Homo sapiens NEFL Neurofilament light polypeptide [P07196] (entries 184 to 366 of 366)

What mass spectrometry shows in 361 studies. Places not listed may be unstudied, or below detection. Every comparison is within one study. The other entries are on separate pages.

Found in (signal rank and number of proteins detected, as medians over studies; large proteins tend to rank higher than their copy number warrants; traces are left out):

heart left ventricle	no. 3400 of 5300 (2 studies, 1100 to 5600)
cardiac organoids	no. 4000 of 6600 (1 study)
mesenchymal stem cells	no. 4000 of 6300 (1 study)
Huh7 cells	no. 4400 of 7600 (1 study)
iPSC-derived cardiac cells	no. 4200 of 6800 (1 study)
Huh7 cells (Homo sapiens with Severe acute respiratory syndrome coronavirus 2)	no. 4400 of 7600 (1 study)
embryoid bodies	no. 4300 of 7200 (1 study)
Flp-In T-REx 293 cells	no. 4700 of 8300 (1 study)
memory T cells	no. 3900 of 5500 (1 study)
melanoma	no. 4500 of 7300 (3 studies, 3400 to 4800)
N/TERT-1 keratinocytes	no. 4400 of 6900 (1 study)
LPS141 cells	no. 4800 of 8200 (1 study)
giant cell tumor of bone cells	no. 4700 of 7000 (1 study)
head and neck squamous cell carcinoma tumor	no. 5400 of 9200 (1 study)
breast	no. 5000 of 7300 (1 study)
induced pluripotent stem cells	no. 6100 of 9600 (1 study)
SK-MEL-28 cells	no. 6900 of 11000 (1 study)

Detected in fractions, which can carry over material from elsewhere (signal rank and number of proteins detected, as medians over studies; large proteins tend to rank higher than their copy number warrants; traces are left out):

cerebral cortex, insoluble fraction	no. 6 of 1200 (1 study)
brain, sarkosyl-insoluble fraction	no. 9 of 2500 (1 study)
angular gyrus, Sarkosyl-soluble fraction	no. 14 of 4000 (1 study)
spinal cord, insoluble fraction	no. 6 of 690 (1 study)
spinal cord, synaptoneurosomes	no. 18 of 5500 (1 study)
subventricular zone, extracellular matrix	no. 7 of 700 (1 study)
parietal cortex, extracellular matrix	no. 8 of 590 (1 study)
iPSC-derived motor neurons, synaptosomes	no. 25 of 3300 (1 study)
brain white matter, myelin	no. 35 of 4600 (1 study)
frontal cortex, extracellular matrix	no. 17 of 900 (1 study)
cerebral cortex, microvessels	no. 45 of 6100 (1 study)
cingulate gyrus, sarkosyl-insoluble fraction	no. 21 of 1100 (1 study)
cerebral cortex, synaptosomes	no. 19 of 840 (1 study)
hippocampus, extracellular matrix	no. 15 of 500 (1 study)
cerebral cortex, synaptoneurosomes	no. 57 of 5400 (1 study)
cerebral cortex, sarkosyl-insoluble fraction	no. 34 of 1800 (1 study)
hippocampus, extracellular vesicles	no. 25 of 870 (1 study)
prefrontal cortex, extracellular vesicles	no. 27 of 820 (1 study)
brain, extracellular matrix	no. 35 of 1200 (1 study)
white matter, extracellular vesicles	no. 70 of 3500 (1 study)
angular gyrus, sarkosyl-insoluble fraction	no. 110 of 7500 (1 study)
substantia nigra pars compacta, neuromelanin granules	no. 44 of 1200 (1 study)
substantia nigra, neuromelanin granules	no. 57 of 1800 (1 study)
brain microvessels, microvessels	no. 59 of 1600 (1 study)
hippocampus, RIPA buffer extract	no. 97 of 4200 (1 study)
caudate nucleus, extracellular vesicles	no. 44 of 840 (1 study)
hippocampus, lysis buffer extract	no. 100 of 4300 (1 study)
frontal cortex, sarkosyl-insoluble fraction	no. 84 of 1400 (2 studies, 27 to 140)
frontal cortex, aggregate-depleted supernatant	no. 94 of 1500 (1 study)
cerebellum, extracellular matrix	no. 50 of 390 (1 study)
iPSC-derived cortical neurons, insoluble fraction	no. 170 of 3200 (1 study)
fetal cortex cerebroids, soluble ECM fraction	no. 180 of 2800 (1 study)
MRC-5 cells, membranes	no. 100 of 870 (1 study)
HEK293T cells, mitochondria	no. 180 of 2700 (1 study)
prefrontal cortex, extracellular matrix	no. 78 of 350 (1 study)
iPSC-derived astrocytes, culture medium	no. 260 of 3100 (1 study)
HEK293 cells, chromatin	no. 340 of 4500 (1 study)
retina, lysis buffer extract	no. 370 of 4400 (1 study)
HEK293T cells, microsomes	no. 470 of 6400 (1 study)
middle frontal gyrus, membranes	no. 260 of 1700 (1 study)
T47D cells, mitochondria	no. 330 of 2100 (1 study)
retina, RIPA buffer extract	no. 560 of 4600 (1 study)
frontal cortex, high-speed pellet	no. 290 of 1100 (1 study)
Brodmann area 39 cortex, sarkosyl-insoluble fraction	no. 350 of 1200 (1 study)
HEK293F cells, nucleus	no. 720 of 5100 (1 study)
HEK293T cells, lysosomes	no. 680 of 2600 (1 study)
PC-3 cells, membranes	no. 920 of 4600 (1 study)
U2OS cells, chromatin	no. 760 of 3100 (1 study)

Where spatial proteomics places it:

mitochondrion (UniProt gives cell projection and axon)	NCI-H2009 cells
actin cytoskeleton	HEK293 cells

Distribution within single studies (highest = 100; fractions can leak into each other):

kidney cancer cell lines 100, skin cancer cell lines 42, prostate cancer cell lines 28, autonomic ganglia cancer cell lines 21, down to pleura cancer cell lines 8
Caki-2 cells 100, A-498 cells 37
SK-MEL-3 cells 100, SK-MEL-1 cells 43, G-361 cells 23, A375 cells 10, down to RPMI-7951 cells 3
COR-L24 cells 100, TT cells 82, KYSE-270 cells 20
spinal cord 100, cerebellar white matter 25, striatum 12, subplate 10, down to lateral ganglionic eminence 2
HEK293T cells 100, CAL-33 cells 8, SK-N-AS cells 8, Jurkat cells 4
SK-MEL-147 cells 100, LPS141 cells 36, NCI-H2030 cells 17
fractions of HEK293T cells: microsomes 100, REEP5-positive ER membrane vesicles 42, whole 28

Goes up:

vemurafenib (24 h) vs untreated — human A375 melanoma cells — 1.6x (n=3)
CR-1-31-B (10 nM, 36 h) vs DMSO — human A375 melanoma cells — 1.7x (n=4)
CR-1-31-B (10 nM, 36 h) vs DMSO — BRAF-inhibitor-resistant human A375R melanoma cells selected with PLX4032 — 2x (n=4)
bleomycin (60 ug/mL, 72 h) vs DMSO control — human A549 lung adenocarcinoma cells — 1.6x (n=5)
day 25 vs day 0 of differentiation — human cerebral organoids derived from stem cells — 1.4x (n=4)
day 43 vs day 0 of differentiation — human cerebral organoids derived from stem cells — 1.7x (n=4)
day 70 vs day 0 of differentiation — human cerebral organoids derived from stem cells — 2x (n=4)
day 120 vs day 0 of differentiation — human cerebral organoids derived from stem cells — 2.7x (n=4)
doxycycline-induced EWSR1-ERG knockdown vs untreated — human CHLA-25 Ewing sarcoma cells with doxycycline-inducible EWSR1-ERG shRNA — 2.7x (n=3)
neurons vs neural progenitor cells — cortical neurons differentiated from human induced pluripotent stem cells vs neural progenitor cells differentiated from human induced pluripotent stem cells — 4.8x (n=6)
cortical organoids (IDMA medium) vs undifferentiated iPSCs — 10-week cortical organoids differentiated from human induced pluripotent stem cells vs human induced pluripotent stem cells (UCLiOO017-A-1 line) — quantified only in IDMA organoid (n=3)
cortical organoids (BrainPhys medium) vs undifferentiated iPSCs — 10-week cortical organoids differentiated from human induced pluripotent stem cells vs human induced pluripotent stem cells (UCLiOO017-A-1 line) — quantified only in BrainPhys organoid (n=3)
LIN28B siRNA vs non-targeting control siRNA — human Daoy medulloblastoma cells — 2.4x (n=3)
14 days of differentiation (PBS) vs undifferentiated — human neural stem cells differentiated in culture for 14 days vs human neural stem cells in culture — 2.2x (n=3)
embryoid bodies vs iPSCs — embryoid bodies differentiated from human hi12 iPSCs vs human hi12 induced pluripotent stem cells — 1.7x (n=3)
doxycycline-induced EWSR1-FLI1 knockdown vs untreated — human EW-24 Ewing sarcoma cells with doxycycline-inducible EWSR1-FLI1 shRNA — 2.8x (n=3)
doxycycline-induced EWSR1-FLI1 knockdown vs untreated — human EW-7 Ewing sarcoma cells with doxycycline-inducible EWSR1-FLI1 shRNA — 2.6x (n=3)
MRPS27 knockout vs wild type — human HEK293 cells — 2.4x (n=4)
COX6B1 knockout vs wild type — human HEK293 cells — 1.6x (n=3)
ATP5F1B knockout vs wild type — human HEK293 cells — 1.5x (n=3)
hypoxia (1% O2, 1 week) vs normoxia (21% O2) — human HEK293 wild-type cells — 1.6x (n=3)
OX40L overexpression vs wild type — human HEK293T cells — 2x (n=4)
TIMMDC1 knockout vs wild type — human HEK293T cells — 2.2x (n=3)
miR-940 overexpression vs control pre-miR transfection — human HT-1080 fibrosarcoma cells — 1.7x (n=4)
Ngn2-induced neurons (18 days) vs hiPSCs — human hiPSC-derived Ngn2-induced neurons vs human hiPSCs — 250x (n=2)
differentiation time point 10 vs time point 1 — human iPSC-derived NGN2-induced glutamatergic neurons — 32x (n=2)
day 1 vs day 0 of neuronal differentiation — H9 human embryonic stem cells differentiating into induced neurons by NGN2 induction — 3.8x (n=2)
day 2 vs day 0 of neuronal differentiation — H9 human embryonic stem cells differentiating into induced neurons by NGN2 induction — 8.5x (n=2)
day 4 vs day 0 of neuronal differentiation — H9 human embryonic stem cells differentiating into induced neurons by NGN2 induction — 5.9x (n=2)
day 6 vs day 0 of neuronal differentiation — H9 human embryonic stem cells differentiating into induced neurons by NGN2 induction — 15x (n=2); this study has 3 more such comparisons
9 days of differentiation vs undifferentiated iPSCs — human iPSC-derived NGN2-induced glial-free excitatory neurons (igNeurons) differentiated from iPSCs — 1700x (n=3)
day 40 neurons vs undifferentiated iPSCs — human iPSC-derived NGN2-induced glial-free excitatory neurons (igNeurons) differentiated from iPSCs — 2200x (n=3)
day 7 of neuronal induction vs undifferentiated iPSCs — human iPSC-derived cells carrying doxycycline-inducible NGN2, cultured feeder-free — 300x (n=3)
day 14 of neuronal induction vs undifferentiated iPSCs — human iPSC-derived cells carrying doxycycline-inducible NGN2, cultured feeder-free — 420x (n=3)
aneurysm tissue without thrombus vs control aorta — infrarenal abdominal aorta tissue from human adults — 3.7x (n=5)
day 3 of neuronal differentiation vs undifferentiated iPSCs — human KOLF2.1J iPSCs differentiated into neurons in culture — 21x (n=5)
day 7 of neuronal differentiation vs undifferentiated iPSCs — human KOLF2.1J iPSCs differentiated into neurons in culture — 250x (n=5)
day 10 of neuronal differentiation vs undifferentiated iPSCs — human KOLF2.1J iPSCs differentiated into neurons in culture — 400x (n=5)
day 14 of neuronal differentiation vs undifferentiated iPSCs — human KOLF2.1J iPSCs differentiated into neurons in culture — 790x (n=5); this study has 2 more such comparisons
day 1 vs day 0 of doxycycline-induced NGN3 differentiation — human NGN3-inducible iPSC-derived neurons (NGN3m line) differentiated in culture — quantified only in Day 1 (n=3)
day 3 vs day 0 of doxycycline-induced NGN3 differentiation — human NGN3-inducible iPSC-derived neurons (NGN3m line) differentiated in culture — quantified only in Day 3 (n=3)
day 5 vs day 0 of doxycycline-induced NGN3 differentiation — human NGN3-inducible iPSC-derived neurons (NGN3m line) differentiated in culture — quantified only in Day 5 (n=3)
day 5 vs day 3 of doxycycline-induced NGN3 differentiation — human NGN3-inducible iPSC-derived neurons (NGN3m line) differentiated in culture — 3.8x (n=3)
pitavastatin (24 h) vs DMSO, in BRAF-inhibitor resistant cells — human K029A melanoma cells — 1.4x (n=3)
PUM2 siRNA vs non-targeting siRNA — human KGN granulosa tumor cells — 1.5x (n=3)
day 15 of differentiation vs day 0, wild type — human LUHMES cells differentiated towards neurons in culture — 26x (n=3)
differentiation time point 10 vs time point 1 — human iPSC-derived patterned motor neurons — 30x (n=2)
3D neurosphere culture vs 2D monolayer culture — iPSC-derived neural stem cells from human donors — 1.8x (n=5)
signet ring carcinoma cells vs non-cancerous epithelial cells — laser-microdissected cells from formalin-fixed prostate tissue of a patient with signet ring cell carcinoma — 8.6x (n=3)
retinoic acid (7 days) vs vehicle — human SH-SY5Y neuroblastoma cells — 18x (n=3)
differentiated vs undifferentiated, wild type — human SH-SY5Y neuroblastoma cells — 2.9x (n=3)
FT671 vs DMSO, undifferentiated — human SH-SY5Y neuroblastoma cells — 9.7x (n=3)
day 90 vs day 60 — intact dorsal forebrain-enriched telencephalic organoids grown from human H9 embryonic stem cells — 3.3x (n=3)
2% DMSO vs N2B27 medium without DMSO — human naive pluripotent stem cells differentiated in 2D culture toward trophectoderm — 1.6x
etoposide-resistant WERI-ETOR vs parental WERI-RB1 — human WERI-RB1 retinoblastoma cells — 2.9x (n=5)

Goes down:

BRAF-inhibitor-resistant A375R vs parental A375, both DMSO-treated — BRAF-inhibitor-resistant human A375R melanoma cells selected with PLX4032 vs human A375 melanoma cells — 2.6x (n=4)
triple-negative breast tumor vs matched adjacent non-tumor tissue — surgically resected breast tissue from patients with triple-negative breast cancer — 4x (n=9)
SARS-CoV-2 infection (24 h) vs mock — human Calu-3 cells — 1.9x (n=3)
alpha variant SARS-CoV-2 (7 days) vs not infected — human Calu-3 lung adenocarcinoma cells — 1.4x (n=3)
development group (neonates and infants) vs children and adults — brain microvessels isolated from post-mortem human cortex — 4.9x (n=10)
conversion into adipocyte-like cells vs non-converted fibroblasts — normal human dermal fibroblasts cultured in vitro — 8.7x (n=6)
embryoid body differentiation vs undifferentiated stem cells — embryoid bodies differentiated from human HS980 embryonic stem cells vs human HS980 embryonic stem cells — 1.7x (n=3)
doxycycline-induced SPG7 E409Q vs uninduced (DMSO) — human HEK cells with inducible His-tagged SPG7 — 1.5x (n=5)
chronic heat stress 39 °C for 1 day vs 37 °C, wild type — human HEK293T cells — 2.1x (n=3)
chronic heat stress 39 °C for 4 days vs 37 °C, wild type — human HEK293T cells — 1.5x (n=3)
miR-34a vs negative control siRNA — human HEK293T cells — 1.5x (n=5)
abasic-modified miR-34a vs negative control siRNA — human HEK293T cells — 1.4x (n=5)
RSL3 vs vehicle (DMSO) — human HT-1080 fibrosarcoma cells — 1.3x (n=3)
ATG12 knockout vs wild type — human H9 embryonic stem cell-derived induced neurons at day 20 of differentiation — 1.4x (n=4)
day 11 of differentiation vs day 0 iPSCs — human Ff-I01 iPSCs differentiated into hepatocyte-like cells in 2D culture — 1.8x (n=3)
day 13 of differentiation vs day 0 iPSCs — human Ff-I01 iPSCs differentiated into hepatocyte-like cells in 2D culture — 2.2x (n=3)
pitavastatin plus GGPP vs pitavastatin alone, in BRAF-inhibitor resistant cells — human K029A melanoma cells — 1.6x (n=3)
compound T (48 h) vs DMSO — human NCI-H660 cells — 2.1x (n=3)
long-term zinc treatment vs untreated — human PC-3 prostate cancer cells — 75x (n=3)
day 3 vs day 0 of neuronal induction, 2D culture — human ReNcell neural stem cells differentiated into neurons — 1.4x (n=2)
day 8 vs day 0 of neuronal induction, 2D culture — human ReNcell neural stem cells differentiated into neurons — 2.3x (n=2)
day 18 vs day 0 of neuronal induction, 2D culture — human ReNcell neural stem cells differentiated into neurons — 3.5x (n=2)
day 3 vs day 0 of neuronal induction, 3D culture — human ReNcell neural stem cells differentiated into neurons — 1.7x (n=2); this study has 2 more such comparisons
heterozygous USP7 knockout vs wild type, undifferentiated — human SH-SY5Y neuroblastoma cells — 3.2x (n=3)
heterozygous USP7 knockout vs wild type, differentiated — human SH-SY5Y neuroblastoma cells — 2.6x (n=3)
semantic dementia vs non-demented controls — laser-microdissected grey matter of temporal cortex from human post-mortem brain — 1.6x (n=22)
DYRK1A knockdown (doxycycline 72 h) vs same cells without doxycycline — human U251 glioblastoma cells carrying doxycycline-inducible shRNA — 1.6x (n=3)

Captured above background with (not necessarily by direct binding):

FLAG-RSK3 pull-down vs empty FLAG vector pull-down — anti-FLAG pull-downs from human 293GP cells — 3.4x (n=3)
BirA-ADAR1 p110 vs BirA-GFP, both poly(I:C) treated — BioID proximity-labeling pull-downs from human Flp-In T-REx 293 cells — quantified only in p110 poly(I:C) (n=3)
E326K GCase pull-down vs empty vector control — anti-FLAG pull-downs from human Flp-In T-REx HEK293 cells inducibly expressing V5-FLAG-tagged GCase or empty vector — 3.7x (n=2)
GFP-A151R pull-down vs GFP alone — anti-GFP pull-downs from human HEK293 cells infected with ASFV — quantified only in A151R (n=3)
GFP-Scribble pull-down vs GFP alone — anti-GFP pull-downs from human HEK293 cells transfected with GFP or GFP-Scribble — quantified only in GFP-Scribble (n=3)
anti-TOMM20 antibody vs control IgG — antibody-guided proximity-labeling pull-downs from human HEK293T cells — 5.1x (n=3)
APEX2-HspB2 with equimolar HspB3 vs APEX2-NLS control — streptavidin pull-downs of biotinylated proteins from human HEK293T cells — 3.1x (n=2)
HA-Ub-PA probe pull-down vs no-probe control — anti-HA pull-downs from human SH-SY5Y neuroblastoma cell lysates — 2.5x (n=2)
HA-NPHP4 S862N pull-down vs HA-GFP alone — anti-HA pull-downs from human SK-N-BE2 neuroblastoma cells expressing HA-tagged proteins — 2.1x (n=4)
APEX2-ULK1-K46I vs APEX2 alone, both tethered to mitochondria — APEX2 proximity-labelling streptavidin pull-downs from human U2OS Flp-In T-REx cells expressing mitochondria-anchored FRB-FIS1 — 5.2x (n=3)

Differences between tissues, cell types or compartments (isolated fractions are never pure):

crus II vs lobules I-IV — Homo sapiens — 2.9x higher (n=5, technical repeats)
artery vs adjacent parenchyma, non-demented control — Homo sapiens — 3.4x lower (n=4)
isolated cerebral vessels vs bulk cortical tissue — cortical brain tissue of healthy adult humans — 8.1x lower (n=4)
DCX-YFP high vs DCX-YFP negative cells, time point 1 — FACS-sorted cells from human cerebral organoids carrying a DCX-YFP reporter — 17x higher (n=3)
nuclear vs cytoplasmic fraction, mock-infected — Homo sapiens foreskin fibroblasts — quantified only in Nucleus mock (n=3)
nuclear fraction vs cytoplasmic fraction — Homo sapiens HEK293F cells — 16x higher (n=4)
microsomes vs cell lysate — human HEK293T cells expressing cleavable epitope-tagged REEP5 — 3.3x higher (n=3)
hiPS cells vs HEK293 cells, both carrying inducible KRAB-dCas9 — Homo sapiens — 86x lower (n=3)
hSYN1::dTomato+ neurons vs SOX2::EGFP+ progenitors at day 40 — Homo sapiens — 2.3x higher (n=3)
hSYN1::dTomato+ neurons vs SOX2::EGFP+ progenitors at day 90 — Homo sapiens — 1.7x higher (n=3)
hSYN1::dTomato+ neurons vs SOX2::EGFP+ progenitors at day 120 — Homo sapiens — 1.9x higher (n=3)
skull vs pelvis — Homo sapiens — quantified only in Skull (n=15)
spinal cord vs cerebral cortex — formalin-fixed paraffin-embedded mid-gestation human fetal brain tissue (14-16 gestational weeks) — 45x higher (n=6)
white matter vs cortex in control brain — laser-microdissected formalin-fixed post-mortem human brain tissue — 3.6x higher (n=3)

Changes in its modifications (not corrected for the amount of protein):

S472 phosphorylation (P07196): 8 days vs 0 min of differentiation — human pluripotent stem cells differentiating into cerebral organoids — 8.1x higher (n=4)
Y57 phosphorylation (P07196): 10% serum (10 min) vs untreated — human HaCaT cells — 2.8x higher (n=4)